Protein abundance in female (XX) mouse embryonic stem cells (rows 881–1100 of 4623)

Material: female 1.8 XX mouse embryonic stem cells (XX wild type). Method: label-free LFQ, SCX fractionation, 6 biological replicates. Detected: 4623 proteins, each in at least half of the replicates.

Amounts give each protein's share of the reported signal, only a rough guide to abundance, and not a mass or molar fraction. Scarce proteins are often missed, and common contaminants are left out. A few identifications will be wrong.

| Gene | Description | Abundance (ppm) | Detected in |
| --- | --- | --- | --- |
| Rae1 | mRNA export factor | 140 | 6/6 |
| Ppat | Amidophosphoribosyltransferase | 140 | 6/6 |
| Tra2b | Transformer-2 protein homolog beta | 140 | 6/6 |
| Suclg2 | Succinate--CoA ligase [GDP-forming] subunit beta, mitochondrial | 140 | 6/6 |
| H1-2 | Histone H1.2 | 140 | 6/6 |
| Macroh2a1 | Core histone macro-H2A.1 | 140 | 6/6 |
| Acadm | Medium-chain specific acyl-CoA dehydrogenase, mitochondrial | 140 | 6/6 |
| Dnaja2 | DnaJ homolog subfamily A member 2 | 140 | 6/6 |
| Pin1 | Peptidyl-prolyl cis-trans isomerase NIMA-interacting 1 | 140 | 6/6 |
| Txndc17 | Thioredoxin domain-containing protein 17 | 140 | 6/6 |
| Ube2m | NEDD8-conjugating enzyme Ubc12 | 140 | 6/6 |
| Dnmt1 | DNA (cytosine-5)-methyltransferase 1 | 140 | 6/6 |
| Larp1 | La-related protein 1 | 140 | 6/6 |
| Apoe | Apolipoprotein E | 140 | 6/6 |
| Ppp2r2a | Serine/threonine-protein phosphatase 2A 55 kDa regulatory subunit B alpha isoform | 140 | 6/6 |
| Tsr1 | Pre-rRNA-processing protein TSR1 homolog | 140 | 6/6 |
| Pum3 | Pumilio homolog 3 | 140 | 6/6 |
| Ctsd | Cathepsin D | 140 | 6/6 |
| Utp18 | U3 small nucleolar RNA-associated protein 18 homolog | 140 | 6/6 |
| Kif4 | Chromosome-associated kinesin KIF4 | 140 | 6/6 |
| Suclg1 | Succinate--CoA ligase [ADP/GDP-forming] subunit alpha, mitochondrial | 140 | 6/6 |
| Cluh | Clustered mitochondria protein homolog | 140 | 6/6 |
| Cox5a | Cytochrome c oxidase subunit 5A, mitochondrial | 140 | 6/6 |
| Psme3 | Proteasome activator complex subunit 3 | 140 | 6/6 |
| Dync1li1 | Cytoplasmic dynein 1 light intermediate chain 1 | 140 | 6/6 |
| Dera | Deoxyribose-phosphate aldolase | 140 | 6/6 |
| Acbd5 | Acyl-CoA-binding domain-containing protein 5 | 140 | 5/6 |
| Srp72 | Signal recognition particle subunit SRP72 | 140 | 6/6 |
| Pfdn5 | Prefoldin subunit 5 | 140 | 6/6 |
| Gnl3l | Guanine nucleotide-binding protein-like 3-like protein | 140 | 6/6 |
| Dhfr | Dihydrofolate reductase | 140 | 6/6 |
| Fen1 | Flap endonuclease 1 | 140 | 6/6 |
| Ncapg | Non-SMC condensin I complex, subunit G | 140 | 6/6 |
| Itgb1 | Integrin beta-1 | 140 | 6/6 |
| Ap2a2 | AP-2 complex subunit alpha-2 | 140 | 6/6 |
| Nup153 | Nuclear pore complex protein Nup153 | 140 | 6/6 |
| Rrp1b | Ribosomal RNA processing protein 1 homolog B | 140 | 6/6 |
| Jpt2 | Jupiter microtubule associated homolog 2 | 140 | 6/6 |
| Polr1a | DNA-directed RNA polymerase I subunit RPA1 | 140 | 6/6 |
| Mcts1 | Malignant T-cell-amplified sequence 1 | 140 | 6/6 |
| Sf1 | Splicing factor 1 | 130 | 6/6 |
| Morc3 | MORC family CW-type zinc finger protein 3 | 130 | 6/6 |
| Larp4 | La-related protein 4 | 130 | 6/6 |
| Pdcd5 | Programmed cell death protein 5 | 130 | 6/6 |
| Bzw2 | eIF5-mimic protein 1 | 130 | 6/6 |
| Garre1 | Granule associated Rac and RHOG effector 1 | 130 | 6/6 |
| Hsd17b4 | Peroxisomal multifunctional enzyme type 2 | 130 | 6/6 |
| Ipo9 | Importin-9 | 130 | 6/6 |
| Ap2a1 | AP-2 complex subunit alpha-1 | 130 | 6/6 |
| Wdr36 | WD repeat domain 36 | 130 | 6/6 |
| Srp54 | Signal recognition particle subunit SRP54 | 130 | 6/6 |
| Supt6h | Transcription elongation factor SPT6 | 130 | 6/6 |
| Vcpip1 | Deubiquitinating protein VCPIP1 | 130 | 6/6 |
| Usp39 | Ubiquitin carboxyl-terminal hydrolase 39 | 130 | 6/6 |
| Pygb | Glycogen phosphorylase, brain form | 130 | 6/6 |
| Ndufs1 | NADH-ubiquinone oxidoreductase 75 kDa subunit, mitochondrial | 130 | 6/6 |
| Lonp1 | Lon protease homolog, mitochondrial | 130 | 6/6 |
| Bax | Apoptosis regulator BAX | 130 | 6/6 |
| Idh3b | Isocitrate dehydrogenase | 130 | 6/6 |
| Blmh | Bleomycin hydrolase | 130 | 6/6 |
| Brix1 | Ribosome biogenesis protein BRX1 homolog | 130 | 6/6 |
| Bcat1 | Branched-chain-amino-acid aminotransferase, cytosolic | 130 | 6/6 |
| Igf2bp2 | Insulin-like growth factor 2 mRNA-binding protein 2 | 130 | 6/6 |
| Alpl | Alkaline phosphatase, tissue-nonspecific isozyme | 130 | 6/6 |
| Dlat | Dihydrolipoyllysine-residue acetyltransferase component of pyruvate dehydrogenase complex, mitochondrial | 130 | 6/6 |
| Smarca4 | SWI/SNF-related matrix-associated actin-dependent regulator of chromatin subfamily A member 4 | 130 | 6/6 |
| Ddx19a | ATP-dependent RNA helicase DDX19A | 130 | 6/6 |
| Rnmt | mRNA cap guanine-N(7) methyltransferase | 130 | 6/6 |
| Tpd52 | Tumor protein D52 | 130 | 6/6 |
| Akr1a1 | Aldo-keto reductase family 1 member A1 | 130 | 6/6 |
| Dazap1 | DAZ-associated protein 1 | 130 | 6/6 |
| Thumpd1 | THUMP domain-containing protein 1 | 120 | 6/6 |
| Ddt | D-dopachrome decarboxylase | 120 | 6/6 |
| Ifitm2 | Interferon-induced transmembrane protein 2 | 120 | 6/6 |
| Mat2b | Methionine adenosyltransferase 2 subunit beta | 120 | 6/6 |
| Tpx2 | Targeting protein for Xklp2 | 120 | 6/6 |
| Sart3 | Spliceosome associated factor 3, U4/U6 recycling protein | 120 | 6/6 |
| Pgls | 6-phosphogluconolactonase | 120 | 6/6 |
| Ccnb1 | G2/mitotic-specific cyclin-B1 | 120 | 6/6 |
| Polr2b | DNA-directed RNA polymerase II subunit RPB2 | 120 | 6/6 |
| Isyna1 | Inositol-3-phosphate synthase 1 | 120 | 6/6 |
| Psmb6 | Proteasome subunit beta type-6 | 120 | 6/6 |
| Nup133 | Nuclear pore complex protein Nup133 | 120 | 6/6 |
| Ddx20 | Probable ATP-dependent RNA helicase DDX20 | 120 | 6/6 |
| Nhp2 | H/ACA ribonucleoprotein complex subunit 2 | 120 | 6/6 |
| Pafah1b1 | Platelet-activating factor acetylhydrolase IB subunit beta | 120 | 6/6 |
| Baz1b | Tyrosine-protein kinase BAZ1B | 120 | 6/6 |
| Fmr1 | Fragile X messenger ribonucleoprotein 1 | 120 | 6/6 |
| Rpl7l1 | Large ribosomal subunit protein uL30-like 1 | 120 | 6/6 |
| Ahctf1 | Protein ELYS | 120 | 6/6 |
| Hspg2 | Basement membrane-specific heparan sulfate proteoglycan core protein | 120 | 6/6 |
| Atp5mf | ATP synthase F(0) complex subunit f, mitochondrial | 120 | 6/6 |
| Sucla2 | Succinate--CoA ligase [ADP-forming] subunit beta, mitochondrial | 120 | 6/6 |
| Ptgr1 | Prostaglandin reductase 1 | 120 | 6/6 |
| Metap2 | Methionine aminopeptidase 2 | 120 | 6/6 |
| Gnpda1 | Glucosamine-6-phosphate deaminase 1 | 120 | 6/6 |
| Vat1 | Synaptic vesicle membrane protein VAT-1 homolog | 120 | 6/6 |
| Rcl1 | RNA 3'-terminal phosphate cyclase-like protein | 120 | 6/6 |
| Amt | Aminomethyltransferase, mitochondrial | 120 | 6/6 |
| Sec13 | Protein SEC13 homolog | 120 | 6/6 |
| Sec31a | Protein transport protein Sec31A | 120 | 6/6 |
| Kpna3 | Importin subunit alpha-4 | 120 | 6/6 |
| Eif2b3 | Translation initiation factor eIF2B subunit gamma | 120 | 6/6 |
| Lamb1 | Laminin subunit beta-1 | 120 | 6/6 |
| Dynll1 | Dynein light chain 1, cytoplasmic | 120 | 6/6 |
| Lrrc40 | Leucine-rich repeat-containing protein 40 | 120 | 6/6 |
| Epb41l2 | Band 4.1-like protein 2 | 120 | 6/6 |
| Larp7 | La-related protein 7 | 120 | 6/6 |
| Ipo4 | Importin-4 | 120 | 6/6 |
| Eras | GTPase ERas | 120 | 6/6 |
| Bysl | Bystin | 120 | 6/6 |
| Esd | S-formylglutathione hydrolase | 120 | 6/6 |
| Srpk1 | SRSF protein kinase 1 | 120 | 6/6 |
| Aldh7a1 | Alpha-aminoadipic semialdehyde dehydrogenase | 120 | 6/6 |
| Rab14 | Ras-related protein Rab-14 | 120 | 6/6 |
| Prpf3 | U4/U6 small nuclear ribonucleoprotein Prp3 | 120 | 6/6 |
| Anln | Anillin | 120 | 6/6 |
| Rrs1 | Ribosome biogenesis regulatory protein homolog | 120 | 6/6 |
| Rpl36a | Large ribosomal subunit protein eL42 | 120 | 6/6 |
| Cbr1 | Carbonyl reductase [NADPH] 1 | 120 | 6/6 |
| Gfm1 | Elongation factor G, mitochondrial | 110 | 6/6 |
| Pitpnb | Phosphatidylinositol transfer protein beta isoform | 110 | 6/6 |
| Luc7l3 | Luc7-like protein 3 | 110 | 6/6 |
| Prpf6 | Pre-mRNA-processing factor 6 | 110 | 6/6 |
| Rac1/Rac3 | Ras-related C3 botulinum toxin substrate 1 | 110 | 6/6 |
| Maoa | Amine oxidase [flavin-containing] A | 110 | 6/6 |
| Prpf40a | Pre-mRNA-processing factor 40 homolog A | 110 | 6/6 |
| Uqcrb | Cytochrome b-c1 complex subunit 7 | 110 | 6/6 |
| Adprh | ADP-ribosylhydrolase ARH1 | 110 | 6/6 |
| Elac2 | Zinc phosphodiesterase ELAC protein 2 | 110 | 6/6 |
| Arpc2 | Actin-related protein 2/3 complex subunit 2 | 110 | 6/6 |
| Brd4 | Bromodomain-containing protein 4 | 110 | 6/6 |
| Xpo5 | Exportin-5 | 110 | 6/6 |
| Igbp1 | Immunoglobulin-binding protein 1 | 110 | 6/6 |
| Bclaf1 | Bcl-2-associated transcription factor 1 | 110 | 6/6 |
| Knop1 | Lysine-rich nucleolar protein 1 | 110 | 6/6 |
| Glg1 | Golgi apparatus protein 1 | 110 | 6/6 |
| Arpc1b | Actin-related protein 2/3 complex subunit 1B | 110 | 6/6 |
| Psme1 | Proteasome activator complex subunit 1 | 110 | 6/6 |
| Sdf2l1 | Stromal cell-derived factor 2-like protein 1 | 110 | 6/6 |
| Itga6 | Integrin alpha-6 | 110 | 6/6 |
| Cpsf6 | Cleavage and polyadenylation specificity factor subunit 6 | 110 | 6/6 |
| Myef2 | Myelin expression factor 2 | 110 | 6/6 |
| Wdr3 | WD repeat-containing protein 3 | 110 | 6/6 |
| Psmb7 | Proteasome subunit beta type-7 | 110 | 6/6 |
| Uggt1 | UDP-glucose:glycoprotein glucosyltransferase 1 | 110 | 6/6 |
| Atg2a | Autophagy-related protein 2 homolog A | 110 | 6/6 |
| Racgap1 | Rac GTPase-activating protein 1 | 110 | 6/6 |
| Khdrbs1 | KH domain-containing, RNA-binding, signal transduction-associated protein 1 | 110 | 6/6 |
| Rnps1 | RNA-binding protein with serine-rich domain 1 | 110 | 6/6 |
| Krr1 | KRR1 small subunit processome component homolog | 110 | 6/6 |
| Dnajc2 | DnaJ homolog subfamily C member 2 | 110 | 6/6 |
| Hadhb | Trifunctional enzyme subunit beta, mitochondrial | 110 | 6/6 |
| Celf1 | CUGBP Elav-like family member 1 | 110 | 6/6 |
| Hexb | Beta-hexosaminidase subunit beta | 110 | 6/6 |
| Cops3 | COP9 signalosome complex subunit 3 | 110 | 6/6 |
| Son | Protein SON | 110 | 6/6 |
| Hnrnpul1 | Heterogeneous nuclear ribonucleoprotein U-like protein 1 | 110 | 6/6 |
| Emg1 | Ribosomal RNA small subunit methyltransferase NEP1 | 110 | 6/6 |
| Nup62 | Nuclear pore glycoprotein p62 | 110 | 6/6 |
| Fhl1 | Four and a half LIM domains protein 1 | 110 | 6/6 |
| Sgta | Small glutamine-rich tetratricopeptide repeat-containing protein alpha | 110 | 6/6 |
| Abracl | Costars family protein ABRACL | 110 | 6/6 |
| Srrm1 | Serine/arginine repetitive matrix protein 1 | 110 | 6/6 |
| Sin3a | Paired amphipathic helix protein Sin3a | 110 | 6/6 |
| Cebpz | CCAAT/enhancer-binding protein zeta | 110 | 6/6 |
| Smarcad1 | SWI/SNF-related matrix-associated actin-dependent regulator of chromatin subfamily A containing DEAD/H box 1 | 110 | 6/6 |
| Prpsap2 | Phosphoribosyl pyrophosphate synthase-associated protein 2 | 110 | 6/6 |
| Sephs1 | Selenide, water dikinase 1 | 110 | 6/6 |
| Acaa1a | 3-ketoacyl-CoA thiolase A, peroxisomal | 110 | 6/6 |
| Utp15 | U3 small nucleolar RNA-associated protein 15 homolog | 110 | 6/6 |
| Kdm3a | Lysine-specific demethylase 3A | 110 | 6/6 |
| Ctbp2 | C-terminal-binding protein 2 | 110 | 6/6 |
| Echs1 | Enoyl-CoA hydratase, mitochondrial | 110 | 6/6 |
| Smu1 | WD40 repeat-containing protein SMU1 | 110 | 6/6 |
| Acp1 | Low molecular weight phosphotyrosine protein phosphatase | 110 | 6/6 |
| Serpinb6 | Serpin B6 | 110 | 6/6 |
| Eif6 | Eukaryotic translation initiation factor 6 | 110 | 6/6 |
| Hmces | Abasic site processing protein HMCES | 110 | 6/6 |
| Snw1 | SNW domain-containing protein 1 | 110 | 6/6 |
| Pfdn1 | Prefoldin subunit 1 | 110 | 6/6 |
| Ubfd1 | Ubiquitin domain-containing protein UBFD1 | 110 | 6/6 |
| Kdm1a | Lysine-specific histone demethylase 1A | 110 | 6/6 |
| Slc25a11 | Mitochondrial 2-oxoglutarate/malate carrier protein | 110 | 6/6 |
| Hnrnpll | Heterogeneous nuclear ribonucleoprotein L-like | 110 | 6/6 |
| Ranbp3 | Ran-binding protein 3 | 110 | 6/6 |
| Dtymk | Thymidylate kinase | 100 | 6/6 |
| Tomm40 | Mitochondrial import receptor subunit TOM40 homolog | 100 | 6/6 |
| Pelp1 | Proline-, glutamic acid- and leucine-rich protein 1 | 100 | 6/6 |
| Prpsap1 | Phosphoribosyl pyrophosphate synthase-associated protein 1 | 100 | 6/6 |
| Cyb5b | Cytochrome b5 type B | 100 | 6/6 |
| Mad2l1 | Mitotic spindle assembly checkpoint protein MAD2A | 100 | 6/6 |
| Kansl3 | KAT8 regulatory NSL complex subunit 3 | 100 | 5/6 |
| Rab6a | Ras-related protein Rab-6A | 100 | 6/6 |
| Nxf1 | Nuclear RNA export factor 1 | 100 | 6/6 |
| Lta4h | Leukotriene A-4 hydrolase | 100 | 6/6 |
| Edc4 | Enhancer of mRNA-decapping protein 4 | 100 | 6/6 |
| Glyr1 | Cytokine-like nuclear factor N-PAC | 100 | 6/6 |
| Dppa4 | Developmental pluripotency-associated protein 4 | 100 | 6/6 |
| Lima1 | LIM domain and actin-binding protein 1 | 100 | 6/6 |
| Lrrc47 | Leucine-rich repeat-containing protein 47 | 100 | 6/6 |
| Chchd2 | Coiled-coil-helix-coiled-coil-helix domain-containing protein 2 | 100 | 6/6 |
| Hspa14 | Heat shock 70 kDa protein 14 | 100 | 6/6 |
| Edf1 | Endothelial differentiation-related factor 1 | 100 | 6/6 |
| Snrpe | Small nuclear ribonucleoprotein E | 100 | 6/6 |
| Plk1 | Serine/threonine-protein kinase PLK1 | 100 | 6/6 |
| Atp1b1 | Sodium/potassium-transporting ATPase subunit beta-1 | 100 | 6/6 |
| Noc3l | Nucleolar complex protein 3 homolog | 100 | 6/6 |
| Ankrd17 | Ankyrin repeat domain-containing protein 17 | 100 | 6/6 |
| Wdr77 | Methylosome protein WDR77 | 100 | 6/6 |
| Csnk2b | Casein kinase II subunit beta | 100 | 6/6 |
| Nomo1 | BOS complex subunit NOMO1 | 100 | 6/6 |
| Cul2 | Cullin-2 | 100 | 6/6 |
| Ccar1 | Cell division cycle and apoptosis regulator protein 1 | 100 | 6/6 |
| Cherp | Calcium homeostasis endoplasmic reticulum protein | 100 | 6/6 |
| Ubqln1 | Ubiquilin-1 | 100 | 6/6 |
| Atf7ip | Activating transcription factor 7-interacting protein 1 | 100 | 6/6 |
| Bpnt1 | 3'(2'),5'-bisphosphate nucleotidase 1 | 100 | 6/6 |
| Pym1 | Partner of Y14 and mago | 100 | 6/6 |
| Srp68 | Signal recognition particle subunit SRP68 | 100 | 6/6 |